**Large ribosomal subunit protein uL22 (Rpl17) in Mus musculus (entries 1 to 287 of 575)**

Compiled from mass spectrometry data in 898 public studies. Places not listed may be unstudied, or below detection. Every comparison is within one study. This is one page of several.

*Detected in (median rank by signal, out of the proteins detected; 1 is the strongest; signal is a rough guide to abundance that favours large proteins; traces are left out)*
CGR8 cells | rank 58 of 6000 (1 study)
liver-recruited macrophages | rank 52 of 4600 (1 study)
head | rank 98 of 5800 (1 study)
pluripotent stem cells | rank 110 of 7000 (1 study)
B16-F10 cells | rank 110 of 7400 (1 study)
hematopoietic progenitor cells | rank 110 of 6600 (1 study)
oocytes and preimplantation embryos | rank 68 of 2600 (1 study)
MEF cells | rank 96 of 5100 (1 study)
leukemia stem cells | rank 100 of 6100 (2 studies, 65 to 140)
small cell lung cancer cells | rank 100 of 5700 (1 study)
retinal progenitor cells | rank 97 of 4700 (1 study)
pancreas | rank 99 of 4800 (4 studies, 55 to 160)
Hepa 1-6 cells | rank 130 of 7800 (1 study)
BMA3.1A7 cells | rank 110 of 5500 (1 study)
large intestine | rank 130 of 7300 (1 study)
forebrain excitatory neurons | rank 110 of 4700 (1 study)
preCFU-E bone marrow progenitors | rank 100 of 4400 (1 study)
IMG microglial cells | rank 140 of 7700 (2 studies, 120 to 160)
Paneth cells (Mus musculus with Salmonella enterica) | rank 110 of 4600 (1 study)
BV-2 cells | rank 130 of 6000 (5 studies, 29 to 270)
Paneth cells | rank 120 of 4600 (1 study)
neuroblastoma tumor | rank 160 of 8200 (2 studies, 130 to 180)
Hoxb8-derived macrophages | rank 130 of 5100 (2 studies, 97 to 160)
inhibitory forebrain neurons | rank 110 of 3800 (1 study)
induced regulatory T cells | rank 120 of 3800 (1 study)
cancer-associated fibroblasts | rank 140 of 5500 (1 study)
embryo head | rank 160 of 7400 (1 study)
posterior presomitic mesoderm | rank 170 of 7400 (1 study)
embryonic stem cells | rank 140 of 4900 (26 studies, middle half 55 to 210)
pancreatic cancer organoids | rank 140 of 5100 (1 study)
mast cells | rank 160 of 6600 (1 study)
Neuro-2a cells | rank 150 of 5200 (4 studies, 100 to 170)
anterior presomitic mesoderm | rank 180 of 7500 (1 study)
somites | rank 180 of 7500 (1 study)
MutuDC cells | rank 170 of 6400 (1 study)
small intestine | rank 170 of 6000 (2 studies, 63 to 280)
thymus | rank 200 of 7800 (3 studies, 190 to 240)
γδT17 cells | rank 180 of 6100 (1 study)
pancreatic epithelial cells | rank 160 of 5400 (1 study)
LSK hematopoietic stem and progenitor cells | rank 88 of 1500 (1 study)
Ba/F3 cells | rank 160 of 4900 (3 studies, 100 to 180)
CD8+ T cells | rank 180 of 6500 (15 studies, middle half 100 to 240)
colon (Mus musculus with Citrobacter rodentium) | rank 160 of 4700 (1 study)
E0771 cells | rank 180 of 6000 (1 study)
C2C12 cells | rank 180 of 6100 (2 studies, 170 to 190)
lineage-negative bone marrow cells | rank 150 of 4000 (1 study)
iKras PDAC cells | rank 170 of 5100 (1 study)
pre-B cells | rank 130 of 3000 (2 studies, 79 to 180)
embryonic fibroblasts | rank 170 of 4800 (26 studies, middle half 120 to 280)
immortalized bone marrow-derived macrophages | rank 160 of 4400 (5 studies, 120 to 210)
primary myoblasts | rank 170 of 5000 (2 studies, 160 to 180)
J774A.1 cells | rank 140 of 3200 (2 studies, 120 to 160)
NIH-3T3 cells | rank 160 of 4100 (10 studies, middle half 110 to 210)
marginal zone B cells | rank 180 of 4900 (1 study)
dorsal root ganglion | rank 220 of 7900 (3 studies, 140 to 680)
splenic marginal zone B cells | rank 180 of 4900 (1 study)
pericytes | rank 180 of 5000 (1 study)
preMegE bone marrow progenitors | rank 170 of 4200 (1 study)
cultured microglia | rank 220 of 7000 (1 study)
tenocytes | rank 200 of 6200 (1 study)
lung adenocarcinoma cells | rank 190 of 5500 (1 study)
neural stem cells | rank 160 of 3600 (4 studies, 81 to 460)
RAW264.7 cells (Mus musculus with Streptococcus suis) | rank 140 of 2800 (1 study)
Pfa1 cells | rank 170 of 4100 (1 study)
natural killer cells | rank 180 of 4600 (1 study)
cytotoxic T cells | rank 210 of 6600 (5 studies, 160 to 220)
Hoxb8 progenitor cells | rank 180 of 4800 (1 study)
paw skin | rank 220 of 6900 (2 studies, 220 to 230)
femur | rank 210 of 6200 (1 study)
calvarial osteoblasts | rank 190 of 4800 (1 study)
pelvis | rank 210 of 6100 (1 study)
kidney glomerulus | rank 260 of 8800 (1 study)
pancreatic cancer cells | rank 230 of 7100 (1 study)
activated B cells | rank 240 of 7800 (2 studies, 220 to 270)
CLU177 cells | rank 180 of 4100 (1 study)
blood progenitor cells | rank 260 of 8300 (1 study)
T-cell blasts | rank 180 of 4100 (1 study)
AML cells | rank 220 of 5600 (1 study)
RAW264.7 cells | rank 180 of 3800 (6 studies, 130 to 510)
calvaria | rank 200 of 4600 (1 study)
mIMCD-3 cells | rank 210 of 5100 (2 studies, 210 to 220)
stomach | rank 270 of 7700 (3 studies, 160 to 470)
forearm bone | rank 240 of 6400 (1 study)
fetal liver HSPCs | rank 190 of 3800 (1 study)
cardiac outflow tract | rank 240 of 6200 (1 study)
glomeruli | rank 300 of 9700 (1 study)
colon epithelial cells | rank 220 of 4700 (5 studies, 150 to 830)
spleen | rank 250 of 6100 (13 studies, middle half 130 to 330)
Pfa1 embryonic fibroblasts | rank 140 of 1900 (1 study)
kidney medullary cells | rank 210 of 4200 (1 study)
muscle stem cells | rank 250 of 5900 (2 studies, 150 to 340)
mammary tumor cells | rank 170 of 2800 (2 studies, 120 to 220)
intestinal organoids | rank 220 of 4600 (3 studies, 140 to 300)
RIL-175 cells | rank 140 of 1900 (1 study)
bone marrow | rank 220 of 4400 (4 studies, 55 to 230)
peritoneal macrophages | rank 280 of 6800 (1 study)
CD4+ T cells | rank 270 of 6100 (9 studies, middle half 190 to 650)
pancreatic islets | rank 260 of 5500 (7 studies, 110 to 900)
MIN6 cells | rank 260 of 5600 (2 studies, 160 to 370)
LM3 cells | rank 270 of 5800 (1 study)
neural progenitor cells | rank 170 of 2400 (3 studies, 67 to 260)
naive CD8+ T cells | rank 250 of 4700 (2 studies, 230 to 270)
gonadal adipose tissue | rank 300 of 6400 (1 study)
AML12 cells | rank 240 of 4100 (3 studies, 140 to 300)
gastruloids | rank 260 of 5000 (1 study)
bone marrow inflammatory monocytes | rank 320 of 6700 (1 study)
spinal cord macrophages | rank 360 of 8400 (1 study)
spermatogonia | rank 310 of 5900 (2 studies, 240 to 370)
kidney tubules | rank 310 of 6100 (2 studies, 310 to 320)
blastocyst | rank 260 of 4200 (5 studies, 140 to 610)
hippocampal neurons | rank 350 of 7300 (2 studies, 240 to 470)
immortalized macrophages | rank 240 of 3400 (2 studies, 160 to 330)
bone marrow monocytes | rank 260 of 4100 (1 study)
J774A.1 cells (Mus musculus with Mycobacterium smegmatis) | rank 86 of 430 (1 study)
cortical GFP-negative cells | rank 260 of 3900 (2 studies, 240 to 280)
macrophages | rank 310 of 5500 (2 studies)
intestinal epithelial cells | rank 360 of 7300 (1 study)
peritoneal exudate cells | rank 290 of 4700 (1 study)
spleen B cells | rank 320 of 5900 (2 studies, 250 to 400)
bEnd.3 cells | rank 310 of 5300 (2 studies, 210 to 410)
cultured hippocampal neurons | rank 280 of 4400 (1 study)
jejunum | rank 320 of 5400 (3 studies, 200 to 1200)
intestinal crypts | rank 260 of 3800 (2 studies, 210 to 320)
ML-1 cells | rank 360 of 7000 (1 study)
Hoxb8-FL cells | rank 220 of 2600 (1 study)
midbrain | rank 310 of 5100 (1 study)
podocytes | rank 330 of 5500 (2 studies, 280 to 370)
small intestine epithelium | rank 290 of 4200 (2 studies, 210 to 370)
bone marrow-derived dendritic cells | rank 240 of 2900 (2 studies, 130 to 340)
alveolar macrophages | rank 280 of 4000 (1 study)
lymph node T cells | rank 380 of 7000 (1 study)
fibroblasts | rank 360 of 6400 (2 studies, 210 to 510)
abscess interface (Mus musculus with Staphylococcus aureus) | rank 210 of 2200 (1 study)
gonadal white adipocytes | rank 400 of 7600 (1 study)
muscle-tendon junction | rank 270 of 3400 (1 study)
CT26 cells | rank 210 of 2100 (1 study)
granulosa cells | rank 270 of 3200 (1 study)
LLC cells | rank 360 of 5500 (1 study)
Th17 cells | rank 330 of 4600 (2 studies, 170 to 490)
osteoclasts | rank 290 of 3400 (1 study)
muscle satellite cells | rank 260 of 2700 (1 study)
spermatocytes | rank 410 of 7000 (1 study)
T cells | rank 360 of 5100 (4 studies, 100 to 560)
embryo | rank 370 of 5400 (2 studies, 280 to 460)
preosteoclasts | rank 380 of 5600 (1 study)
colon epithelium (Mus musculus with Citrobacter rodentium) | rank 410 of 6300 (1 study)
B16 cells | rank 390 of 5600 (1 study)
reticulocytes | rank 230 of 2000 (1 study)
Y1 cells | rank 300 of 3400 (1 study)
colon | rank 310 of 3300 (12 studies, middle half 260 to 380)
kidney abscess (Mus musculus with Staphylococcus aureus) | rank 250 of 2100 (1 study)
skin | rank 280 of 2600 (4 studies, 180 to 470)
glomerular endothelial cells | rank 350 of 4000 (1 study)
spinal cord neural stem cells | rank 410 of 5400 (1 study)
heart endothelial cells | rank 160 of 820 (1 study)
Purkinje cells | rank 290 of 2600 (1 study)
lung endothelial cells | rank 170 of 900 (1 study)
circle of Willis | rank 360 of 4000 (1 study)
proximal colon | rank 450 of 5900 (1 study)
distal colon | rank 450 of 6000 (1 study)
primary neurons | rank 410 of 5000 (2 studies, 240 to 590)
lung tumor-derived cells | rank 250 of 1800 (1 study)
cecum | rank 390 of 4200 (1 study)
mesangial cells | rank 350 of 3500 (1 study)
embryonic cerebral cortex | rank 470 of 6200 (2 studies, 360 to 580)
B cells | rank 470 of 6000 (3 studies, 370 to 1300)
Th2 cells | rank 520 of 7200 (2 studies, 380 to 660)
prostate | rank 340 of 3100 (2 studies, 310 to 380)
brain endothelial cells | rank 380 of 3700 (6 studies, 230 to 560)
bone marrow pro/pre-B cells | rank 410 of 4200 (1 study)
bone marrow neutrophils | rank 400 of 4000 (3 studies, 380 to 800)
hippocampal CA pyramidal cell layer | rank 390 of 3800 (1 study)
colonic mucus | rank 250 of 1500 (1 study)
8-cell embryo | rank 400 of 3900 (2 studies, 390 to 410)
submandibular gland | rank 400 of 3900 (1 study)
ileum (Mus musculus with Schistosoma mansoni) | rank 210 of 1100 (1 study)
ileum | rank 260 of 1600 (3 studies, 130 to 360)
glomerulus | rank 420 of 4200 (5 studies, 350 to 1500)
C2C12 myoblasts | rank 270 of 1700 (1 study)
bone marrow-derived dendritic cells (Mus musculus with Murine coronavirus) | rank 330 of 2600 (1 study)
intestinal dendritic cells | rank 160 of 580 (1 study)
cortical neurons | rank 460 of 4900 (9 studies, middle half 240 to 580)
MPC3 cells | rank 340 of 2500 (1 study)
kidney cortex | rank 280 of 1800 (1 study)
liver | rank 450 of 4500 (96 studies, middle half 340 to 540)
cardiac endothelial cells | rank 310 of 2100 (1 study)
intestinal crypt (Paneth cell-enriched) | rank 210 of 1000 (1 study)
primary hepatocytes | rank 490 of 4900 (2 studies, 320 to 660)
left atrium | rank 510 of 5300 (2 studies, 470 to 540)
spinal cord stem cell cultures | rank 490 of 4900 (1 study)
KP-1 cells | rank 430 of 3600 (1 study)
round spermatids | rank 560 of 6100 (2 studies, 450 to 670)
reprogrammed hepatocytes | rank 440 of 3800 (1 study)
3T3-L1 adipocytes | rank 390 of 3000 (1 study)
hepatocellular carcinoma tumor | rank 240 of 1100 (1 study)
Hoxb8-derived neutrophils | rank 460 of 3900 (1 study)
hepatocytes | rank 530 of 5300 (4 studies, 390 to 650)
cornea | rank 240 of 1000 (2 studies, 110 to 370)
thoracic aorta | rank 670 of 7900 (1 study)
lymph node fibroblastic reticular cells | rank 400 of 2800 (1 study)
right atrium | rank 560 of 5500 (2 studies, 540 to 590)
GT1-7 cells | rank 460 of 3700 (1 study)
extensor digitorum longus muscle | rank 440 of 3400 (2 studies, 370 to 520)
dentate gyrus granule cell layer | rank 470 of 3700 (1 study)
C2C12 myotubes | rank 460 of 3700 (4 studies, 220 to 500)
forepaw | rank 450 of 3500 (1 study)
back skin | rank 470 of 3600 (1 study)
microglia | rank 590 of 5600 (10 studies, middle half 330 to 930)
hepatoma cells | rank 730 of 8600 (1 study)
renal proximal tubule cells | rank 360 of 2000 (1 study)
bone marrow-derived macrophages | rank 480 of 3600 (13 studies, middle half 320 to 780)
pancreatic ductal adenocarcinoma xenograft (Homo sapiens with Mus musculus) | rank 420 of 2800 (1 study)
kidney (Mus musculus with Mouse kidney parvovirus) | rank 360 of 2100 (1 study)
EpH4 cells | rank 340 of 1800 (1 study)
middle cerebral artery | rank 260 of 1100 (1 study)
activated splenocytes | rank 580 of 5000 (1 study)
MII oocytes | rank 580 of 5200 (3 studies, 510 to 690)
NCU10K cells | rank 490 of 3600 (1 study)
liver sinusoidal endothelial cells | rank 660 of 6500 (1 study)
soleus muscle | rank 530 of 4200 (7 studies, 290 to 1100)
late 1-cell embryo | rank 590 of 5200 (2 studies, 550 to 630)
splenic red pulp macrophages | rank 650 of 6400 (1 study)
alveolar type 2 cells | rank 500 of 3700 (1 study)
adipose tissue | rank 660 of 6500 (1 study)
subcutaneous white adipose tissue | rank 650 of 6100 (3 studies, 320 to 940)
skeletal muscle endothelial cells | rank 240 of 810 (1 study)
neural retina | rank 660 of 6200 (2 studies, 610 to 710)
flexor digitorum brevis muscle | rank 340 of 1700 (1 study)
bone marrow stromal cells | rank 240 of 800 (1 study)
kidney | rank 610 of 5100 (27 studies, middle half 490 to 780)
diaphragm | rank 670 of 6100 (1 study)
lung fibroblasts | rank 730 of 7100 (1 study)
lung tumor | rank 610 of 5000 (2 studies, 400 to 830)
lung | rank 620 of 5000 (21 studies, middle half 370 to 1200)
splenic CD4+ T cells | rank 360 of 1700 (1 study)
hematopoietic stem cells | rank 350 of 1500 (3 studies, 95 to 430)
cortical projection neurons | rank 340 of 1400 (1 study)
blood basophils | rank 550 of 3700 (1 study)
colon crypt stem cells | rank 360 of 1600 (1 study)
cortical neurons (Mus musculus with West Nile virus) | rank 640 of 4800 (1 study)
colon tuft cells | rank 270 of 830 (1 study)
right ventricle | rank 640 of 4800 (4 studies, 560 to 680)
ovary | rank 770 of 6900 (2 studies, 490 to 1100)
N9 microglia | rank 740 of 6300 (1 study)
activated T cells | rank 450 of 2300 (1 study)
blood myeloid cells | rank 730 of 6000 (1 study)
Renca cells | rank 290 of 920 (1 study)
PMJ2-R cells | rank 180 of 370 (1 study)
gastric epithelial cells | rank 630 of 4400 (1 study)
colon absorptive progenitor cells | rank 400 of 1600 (1 study)
cerebellum | rank 600 of 3600 (9 studies, middle half 350 to 890)
skeletal muscle | rank 570 of 3200 (15 studies, middle half 470 to 860)
NSC-34 cells | rank 800 of 6300 (1 study)
testis | rank 750 of 5500 (8 studies, middle half 510 to 1500)
gastrocnemius muscle | rank 570 of 3100 (6 studies, 420 to 780)
left ventricle | rank 710 of 4700 (6 studies, 460 to 1300)
colon enterocytes | rank 410 of 1500 (1 study)
bone marrow-derived macrophages (Mus musculus with Mycobacterium avium) | rank 500 of 2100 (1 study)
naive CD4+ T cells | rank 640 of 3500 (4 studies, 300 to 1600)
tibialis anterior muscle | rank 480 of 2000 (3 studies, 480 to 510)
oocytes | rank 490 of 2000 (7 studies, 270 to 780)
late 2-cell embryo | rank 790 of 5200 (2 studies, 790 to 800)
pulmonary artery smooth muscle cells | rank 520 of 2200 (1 study)
sublingual gland | rank 690 of 3900 (1 study)
dorsal root ganglion macrophages | rank 480 of 1900 (1 study)
tendon | rank 610 of 3000 (2 studies, 270 to 950)
retina | rank 750 of 4500 (11 studies, middle half 560 to 930)
brainstem | rank 790 of 5000 (2 studies, 420 to 1200)
blood plasma | rank 550 of 2400 (1 study)
cortex | rank 590 of 2500 (3 studies, 360 to 890)
intestinal villus | rank 380 of 1000 (1 study)
cerebral cortex | rank 830 of 4800 (14 studies, middle half 720 to 1200)
germinal vesicle oocytes | rank 740 of 3800 (2 studies, 620 to 860)
MC3T3 cells | rank 270 of 480 (1 study)
cortical astrocytes | rank 760 of 3900 (2 studies, 400 to 1100)
myeloid-derived suppressor cells | rank 230 of 340 (1 study)
forebrain | rank 840 of 4700 (2 studies, 450 to 1200)
small mesenteric artery | rank 400 of 1100 (1 study)
KPK cells | rank 740 of 3700 (1 study)
hippocampal graft (Homo sapiens with Mus musculus) | rank 1100 of 7600 (1 study)
colon secretory progenitor cells | rank 420 of 1100 (1 study)
4-cell embryo | rank 750 of 3600 (2 studies, 740 to 760)
motor cortex | rank 570 of 2100 (1 study)
cardiomyocytes | rank 540 of 1800 (3 studies, 530 to 540)
morula | rank 630 of 2400 (4 studies, 300 to 970)
epididymal white adipose tissue | rank 900 of 4800 (5 studies, 300 to 1500)
heart | rank 780 of 3600 (33 studies, middle half 580 to 970)